Plexin A1a (plxna1a), Danio rerio

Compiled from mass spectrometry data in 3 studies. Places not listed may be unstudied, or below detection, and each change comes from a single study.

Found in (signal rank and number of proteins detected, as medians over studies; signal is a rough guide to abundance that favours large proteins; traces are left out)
- embryo; no. 2900 of 7700 (1 study)
- larva; no. 3000 of 6000 (1 study)
- larval trunk; no. 3200 of 5700 (1 study)